Title: Plasmodium falciparum PF3D7_0909500, Subpellicular microtubule protein 1, putative

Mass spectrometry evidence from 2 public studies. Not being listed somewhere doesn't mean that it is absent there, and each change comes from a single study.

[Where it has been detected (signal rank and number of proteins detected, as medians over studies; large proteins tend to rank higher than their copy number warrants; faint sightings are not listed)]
- gametocytes [rank 3200 of 4700 (1 study)]

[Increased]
- GID2 knockout vs wild type [Plasmodium falciparum parasites in cultured human red blood cells, whole cell lysate]: 2x (n=5)
- DPL deletion vs wild type, day 12 [Plasmodium falciparum IGP2 gametocytes in cultured human red blood cells]: 1.5x (n=4)

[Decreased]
- DPL deletion vs wild type, day 6 [Plasmodium falciparum IGP2 gametocytes in cultured human red blood cells]: 1.5x (n=4)

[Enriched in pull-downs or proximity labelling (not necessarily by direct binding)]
- SPM3-BirA*-GFP pull-down vs parental control pull-down [streptavidin pull-downs from Plasmodium falciparum 3D7-iGP stage III gametocytes grown in human erythrocytes]: 2.4x (n=3)